## TG 20:4_38:2

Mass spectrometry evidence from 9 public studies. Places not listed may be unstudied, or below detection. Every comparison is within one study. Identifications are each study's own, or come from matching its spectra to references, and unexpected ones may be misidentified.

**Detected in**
  blood plasma (Homo sapiens)  2 studies
  liver (Mus musculus)  2 studies
  blood serum (Homo sapiens)  1 study
  MCF-7 cells (Homo sapiens)  1 study
  A549 cells (Homo sapiens)  1 study
  bone marrow-derived macrophages (Mus musculus)  1 study
  liver tumor (Mus musculus)  1 study

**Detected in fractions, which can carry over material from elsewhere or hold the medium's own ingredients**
  SH-SY5Y cells, endolysosomes (Homo sapiens)  1 study

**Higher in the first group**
  bone marrow-derived macrophages from male C57BL/6J mice | acetylated LDL preload vs untreated | 11× (n=4)
  bone marrow-derived macrophages from male C57BL/6J mice | TLR3 ligand (48 h) vs untreated | 13× (n=4)
  bone marrow-derived macrophages from male C57BL/6J mice | TLR4 ligand (48 h) vs untreated | 22× (n=4)
  bone marrow-derived macrophages from male C57BL/6J mice | TLR2 ligand (48 h) vs no ligand, both preloaded with acetylated LDL | 1.6× (n=4); this study has 3 more such comparisons
  bone marrow-derived macrophages differentiated in culture from C57BL/6J mice | TLR3 ligand (48 h) vs untreated | 15× (n=4)
  bone marrow-derived macrophages differentiated in culture from C57BL/6J mice | TLR4 ligand (48 h) vs untreated | 6.6× (n=4)
  bone marrow-derived macrophages differentiated in culture from C57BL/6J mice | TLR7 ligand (48 h) vs untreated | 1.6× (n=4)
  bone marrow-derived macrophages from C57BL/6J mice | TLR3 ligand (48 h) vs untreated | 26× (n=4)
  bone marrow-derived macrophages from C57BL/6J mice | TLR4 ligand (48 h) vs untreated | 9.3× (n=4)
  bone marrow-derived macrophages from C57BL/6J mice | TLR7 ligand (48 h) vs untreated | 4.2× (n=4)
  bone marrow-derived macrophages from C57BL/6J mice | TLR9 ligand (48 h) vs untreated | 2.3× (n=4)
  bone marrow-derived macrophages from C57BL/6J mice | TLR4 ligand (48 h) vs untreated, in MyD88 knockout | 2× (n=4)
  bone marrow-derived macrophages from C57BL/6J mice, IFNAR knockout | TLR4 ligand plus interferon-gamma vs untreated, in IFNAR knockout cells | 5.1× (n=4)
  liver of adult male C57BL/6N mice | high fat diet vs control diet, both PBS injected | 8.8× (n=4)
  human MCF-7 breast cancer cells | giredestrant (7 days) vs DMSO | 1.7× (n=4)
  human MCF-7 breast cancer cells | giredestrant (1 nM, 7 days) vs DMSO | 2.3× (n=4)
  human MCF-7 breast cancer cells | palbociclib (200 nM, 7 days) vs DMSO | 2.9× (n=4)
  human MCF-7 breast cancer cells | giredestrant plus palbociclib (7 days) vs DMSO | 8.8× (n=4)
  human T-47D breast cancer cells | giredestrant (1 nM, 7 days) vs DMSO | 1.7× (n=4)

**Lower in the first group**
  bone marrow-derived macrophages from C57BL/6J mice, IFNAR knockout | TLR4 ligand vs untreated, in IFNAR knockout cells | quantified only in untreated (n=4)